# Tudor domain-containing protein 7 (Tdrd7), Mus musculus [Q8K1H1]

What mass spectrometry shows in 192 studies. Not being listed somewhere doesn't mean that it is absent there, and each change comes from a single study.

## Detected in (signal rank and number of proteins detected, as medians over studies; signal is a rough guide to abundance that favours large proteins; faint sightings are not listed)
- lens [rank 100 of 3100 (2 studies, 55 to 150)]
- lens fiber cells [rank 110 of 2300 (1 study)]
- round spermatids [rank 390 of 6100 (2 studies, 230 to 550)]
- RAW264.7 cells (Mus musculus with Streptococcus suis) [rank 400 of 2800 (1 study)]
- testis [rank 800 of 5500 (8 studies, middle half 500 to 1100)]
- neural retina [rank 1300 of 6200 (2 studies, 1100 to 1500)]
- mini-oocytes [rank 1700 of 6000 (1 study)]
- fetal liver HSPCs [rank 1400 of 3800 (1 study)]
- spermatocytes [rank 1900 of 7000 (1 study)]
- retina [rank 1600 of 4500 (11 studies, middle half 800 to 2100)]
- Paneth cells [rank 1700 of 4600 (1 study)]
- spermatogonia [rank 1900 of 5900 (2 studies, 1800 to 2100)]
- Paneth cells (Mus musculus with Salmonella enterica) [rank 1700 of 4600 (1 study)]
- cortical astrocytes [rank 2100 of 6500 (1 study)]
- gonadal white adipocytes [rank 2300 of 7600 (1 study)]
- hepatocytes [rank 2400 of 7100 (2 studies, 1900 to 2800)]
- spinal cord stem cell cultures [rank 2000 of 4900 (1 study)]
- forebrain [rank 2600 of 7600 (1 study)]
- oocytes [rank 2100 of 4700 (2 studies, 1600 to 2500)]
- bEnd.3 cells [rank 2200 of 5300 (2 studies, 1900 to 2500)]
- glomeruli [rank 3000 of 9700 (1 study)]
- full-grown oocytes [rank 2000 of 4200 (1 study)]
- ML-1 cells [rank 2800 of 7000 (1 study)]
- B16-F10 cells [rank 2900 of 7400 (1 study)]
- subcutaneous adipose tissue [rank 2700 of 6200 (2 studies, 2300 to 3000)]
- brain [rank 2900 of 7200 (10 studies, middle half 2500 to 3900)]
- visceral adipose tissue [rank 2800 of 6300 (2 studies, 2600 to 2900)]
- thalamus [rank 3300 of 8800 (1 study)]
- lung adenocarcinoma cells [rank 2600 of 5500 (1 study)]
- colon epithelial cells [rank 3100 of 7300 (2 studies, 1500 to 4700)]
- immortalized bone marrow-derived macrophages [rank 2000 of 3000 (1 study)]
- cortical GFP-negative cells [rank 2500 of 4700 (1 study)]
- epididymal white adipose tissue [rank 2900 of 6200 (3 studies, 2500 to 4800)]
- liver [rank 2900 of 6000 (32 studies, middle half 1900 to 3900)]
- brain endothelial cells [rank 3000 of 6400 (2 studies, 1900 to 4100)]
- primary neurons [rank 3600 of 9200 (1 study)]
- dorsal root ganglion [rank 3400 of 7900 (3 studies, 3200 to 4700)]
- small intestine [rank 2900 of 6000 (2 studies, 2000 to 3900)]
- N9 microglia [rank 3000 of 6300 (1 study)]
- MII oocytes [rank 2800 of 5200 (2 studies, 2600 to 3000)]
- spinal cord macrophages [rank 3600 of 8400 (1 study)]
- liver sinusoidal endothelial cells [rank 3300 of 6500 (1 study)]
- lung neutrophils [rank 2600 of 4200 (1 study)]
- late 1-cell embryo [rank 2900 of 5200 (2 studies, 2900 to 3000)]
- gonadal adipose tissue [rank 3200 of 6400 (1 study)]
- brown adipose tissue [rank 3100 of 6000 (3 studies, 2900 to 4500)]
- late 2-cell embryo [rank 3000 of 5200 (2 studies, 2800 to 3100)]
- bone marrow-derived macrophages [rank 3300 of 6300 (5 studies, 1100 to 3700)]
- microglia [rank 3400 of 6700 (6 studies, 2900 to 5200)]
- bone marrow neutrophils [rank 2700 of 4100 (2 studies, 2600 to 2800)]
- pericytes [rank 3000 of 5000 (1 study)]
- NSC-34 cells [rank 3400 of 6300 (1 study)]
- preosteoclasts [rank 3300 of 5600 (1 study)]
- sciatic nerve [rank 3700 of 7000 (3 studies, 3500 to 4900)]
- blood myeloid cells [rank 3400 of 6000 (1 study)]
- nucleus pulposus [rank 2900 of 4300 (1 study)]
- pancreas [rank 4000 of 7900 (1 study)]
- nucleus accumbens [rank 3300 of 5400 (1 study)]
- kidney [rank 3700 of 6700 (5 studies, 2600 to 5100)]
- subcutaneous white adipose tissue [rank 3600 of 6100 (1 study)]
- embryonic fibroblasts [rank 4000 of 7700 (7 studies, 2600 to 5800)]
- striatum [rank 3900 of 7200 (4 studies, 2100 to 5000)]
- colon epithelium (Mus musculus with Citrobacter rodentium) [rank 3700 of 6300 (1 study)]
- prefrontal cortex [rank 3600 of 6200 (1 study)]
- large intestine [rank 4000 of 7300 (1 study)]
- cortical neurons [rank 4300 of 8600 (1 study)]
- retinal progenitor cells [rank 3200 of 4700 (1 study)]
- B cells [rank 3700 of 6000 (1 study)]
- cerebral cortex [rank 4400 of 8600 (1 study)]
- podocytes [rank 4200 of 7400 (1 study)]
- cultured microglia [rank 4100 of 7000 (1 study)]
- bone marrow inflammatory monocytes [rank 4000 of 6700 (1 study)]
- peritoneal macrophages [rank 4200 of 6800 (1 study)]
- IMG microglial cells [rank 4600 of 8100 (1 study)]
- stomach [rank 4500 of 7400 (2 studies, 3600 to 5300)]
- lung [rank 4400 of 7000 (7 studies, 3100 to 5700)]
- cerebellum [rank 4100 of 6000 (1 study)]
- fibroblasts [rank 4200 of 6400 (2 studies, 3300 to 5200)]
- C2C12 cells [rank 4500 of 7200 (1 study)]
- hippocampus [rank 4600 of 7300 (5 studies, 2900 to 5100)]
- NIH-3T3 cells [rank 4400 of 6800 (2 studies, 4200 to 4700)]
- CD8+ T cells [rank 4700 of 7700 (2 studies, 4200 to 5200)]
- thoracic aorta [rank 5100 of 7900 (1 study)]
- bone marrow [rank 5000 of 7600 (2 studies, 3900 to 6200)]
- hippocampal neurons [rank 5200 of 8000 (1 study)]
- CD4+ T cells [rank 4900 of 7100 (1 study)]
- blood progenitor cells [rank 5500 of 8300 (1 study)]
- colon [rank 6000 of 9400 (2 studies, 6000 to 6100)]
- hepatoma cells [rank 5800 of 8600 (1 study)]

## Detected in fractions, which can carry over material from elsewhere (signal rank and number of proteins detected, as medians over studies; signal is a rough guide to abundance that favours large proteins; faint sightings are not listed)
- pachytene/diplotene/diakinesis spermatocytes, chromatin [rank 260 of 2000 (1 study)]
- brain and spinal cord, myelin [rank 380 of 4400 (1 study)]
- retina outer nuclear layer, outer nuclear layer [rank 620 of 3200 (1 study)]
- retina photoreceptor segments, photoreceptor segments [rank 650 of 3000 (1 study)]

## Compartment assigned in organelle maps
- cytoplasm [liver]

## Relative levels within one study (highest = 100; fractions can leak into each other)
- microglia 100, cultured microglia 35, BV-2 cells 7
- small intestine 100, lung 55, gonadal adipose tissue 55, subcutaneous white adipose tissue 49, down to kidney 36
- dorsal spinal cord 100, sciatic nerve 68, dorsal root ganglion 49

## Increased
- bone marrow-derived macrophages from mice; LPS (24 h) vs untreated, wild type: 3.4-fold (n=3)
- bone marrow-derived macrophages differentiated in vitro with M-CSF from C57BL/6J mice; LPS (10 ng/ml, 24 h) vs untreated: 1.5-fold (n=4)
- hearts of C57BL/6J mice; Ant1 knockout vs wild type: quantified only in Ant1 knockout (n=3)
- immortalized adult-derived mouse microglial (IMG) cells; LPS (24 h) vs untreated, in wild type cells: 2-fold (n=3)
- immortalized adult-derived mouse microglial (IMG) cells; LPS (24 h) vs untreated, in Kdm5b knockout cells: 1.7-fold (n=3)
- immortalized bone-marrow-derived macrophages from mice; Pam3CSK4 priming then transfected Kdo2-lipid A vs untreated: 7.3-fold (n=3)
- inguinal white adipose tissue of adult male C57BL/6J mice; high-fat diet-induced obesity vs chow-fed control: 2.6-fold (n=5)
- ultrapure mitochondria isolated from liver of adult male C57BL/6N mice on a chow diet; IMT vs vehicle, both on a chow diet: 1.7-fold (n=3)
- ultrapure mitochondria isolated from liver of adult male C57BL/6N mice on a high-fat diet; IMT vs vehicle, both on a high-fat diet: 1.9-fold (n=3)
- livers of adult female mice after 24 h fasting; hepatocyte Tsc1 knockout vs wild type: 1.3-fold (n=4)
- livers of adult female mice after 24 h fasting; hepatocyte Tsc1 knockout with RagA GTP vs wild type: 1.5-fold (n=4)
- cytoplasmic fraction of livers from 3-month-old C57BL/6 mice; hepatocyte-specific Atg7 knockout vs control: 2.7-fold
- cytoplasmic fraction of livers from 3-month-old C57BL/6 mice; hepatocyte Atg7 knockout with p62 S351A vs control: 2.4-fold
- mouse macrophages in culture; Neisseria OMVs (50 µg/mL, 24 h) vs PBS: 2.9-fold (n=3)
- macrophages differentiated in culture from mouse Hoxb8 progenitors with M-CSF; LPS (100 ng/ml, 24 h) vs untrained: 2-fold (n=4)
- macrophages differentiated in culture from mouse Hoxb8 progenitors with M-CSF; poly(I:C) (10 µg/ml, 24 h) vs untrained: 2.2-fold (n=4)
- oocyte-like cells (mini-oocytes) induced in culture from mouse embryonic stem cells vs fully grown oocytes collected from ovaries of mice; 4F mini-oocytes (day 21) vs in vivo fully grown oocytes: 1.7-fold (n=3)
- MutuDC dendritic cell line from mouse; CpG vs mock: 2.8-fold (n=3)
- mouse RAW264.7 macrophage cell line; IFN-γ and LPS (24 h) vs untreated: 2.1-fold (n=3, technical repeats)
- sorted male germ cells from mouse testis; zygotene vs leptotene spermatocytes: 1.7-fold (n=3)
- sorted male germ cells from mouse testis; early diplotene vs late pachytene spermatocytes: 1.8-fold (n=3)
- spleen of C57BL/6J mice; 4 weeks vs 1 week of age: 1.9-fold (n=10)
- subcutaneous white adipose tissue of adult male C57BL/6 mice; high-fat diet in low responders vs control diet: 2-fold (n=5)

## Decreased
- primary B cells from mouse lymph nodes; activated vs naive: 7.3-fold (n=3)
- B cells purified from lymph nodes of adult C57BL/6 mice; anti-CD40 (40 h) vs naive: 3.2-fold (n=3)
- B cells purified from lymph nodes of adult C57BL/6 mice; anti-CD40 + IL-4 (40 h) vs naive: 10-fold (n=3)
- B cells purified from lymph nodes of adult C57BL/6 mice; anti-IgM (40 h) vs naive: 15-fold (n=3)
- B cells purified from lymph nodes of adult C57BL/6 mice; anti-IgM + anti-CD40 (40 h) vs naive: 6.4-fold (n=3); this study has 2 more such comparisons
- mouse C3H10T1/2 cells; Acly shRNA knockdown vs control: 1.7-fold (n=3)
- EpCAM+ colonic epithelial cells sorted from distal colon of C57BL/6 mice; wild-type C. rodentium-attached cells (6 dpi) vs uninfected: 1.7-fold (n=3)
- EpCAM+ colonic epithelial cells sorted from distal colon of C57BL/6 mice; CRM12 C. rodentium-attached cells (6 dpi) vs uninfected: 1.8-fold (n=3)
- TRF2ts Trf2-/-;p53-/- mouse embryonic fibroblasts; LB100 vs control shRNA without drug, both after 3 h telomere uncapping at 37 °C: 2.8-fold (n=3)
- epididymal visceral white adipose tissue of mice; 8 weeks high-fat diet vs 8 weeks regular chow: 3-fold (n=5)
- epididymal visceral white adipose tissue of mice; 4 weeks high-fat diet then 4 weeks chow vs 8 weeks regular chow: 3.6-fold (n=5)
- mouse Hepa1-6 hepatoma cells; 6-AN/Cys@ZIF-8 (24 h) vs untreated: 1.9-fold (n=4)
- whole lenses of postnatal day 30 C57BL/6J mice vs whole lenses of postnatal day 1 C57BL/6J mice; postnatal day 30 vs postnatal day 1, wild type: 1.7-fold (n=3)
- cytoplasmic fraction of livers from 3-month-old C57BL/6 mice; p62 T352A knock-in vs p62 wild type, both with hepatocyte Atg7 knockout: 1.7-fold
- cultured primary mouse mast cells; IL-4 and IL-33 vs untreated: 1.7-fold (n=4)
- cultured primary mouse mast cells; IgE, IL-4 and IL-33 vs untreated: 2-fold (n=4)
- mouse embryonic fibroblast (MEF) cells; osmotic stress (sucrose 450 mosm/L, 24 h) vs control medium, both mock transfected: quantified only in mock control (n=5)
- neural retina of mice; AdipoR1 knockout vs wild type: 1.6-fold (n=6)
- testis of 11-month-old male mice; human aromatase overexpression (AROM+) vs wild type: 2.3-fold (n=3)
- testes of adult mice; Mov10l1 conditional knockout vs littermate control: 1.6-fold (n=5)

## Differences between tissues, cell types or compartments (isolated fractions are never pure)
- Mus musculus; dorsal spinal cord vs dorsal root ganglia: 2.1-fold higher (n=6)
- Mus musculus nuclear extract; kidney vs liver, ZT4: 2.1-fold lower (n=3)
- Mus musculus nuclear extract; kidney vs liver, ZT7: 3.6-fold lower (n=3)
- Mus musculus; liver vs brain: 1.4-fold higher (n=2)
- Mus musculus nuclear extract; lung vs liver, ZT7: 3.8-fold lower (n=3)